## Ubinuclein 2 (UBN2), Chlorocebus sabaeus

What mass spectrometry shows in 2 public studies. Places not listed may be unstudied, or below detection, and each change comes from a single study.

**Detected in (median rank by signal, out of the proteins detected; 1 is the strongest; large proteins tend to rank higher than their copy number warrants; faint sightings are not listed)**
Vero E6 cells; no. 2700 of 6100 (1 study)
Vero E6 cells (Chlorocebus sabaeus with Severe acute respiratory syndrome coronavirus 2); no. 2800 of 6100 (1 study)
COS-7 cells; no. 4700 of 7900 (1 study)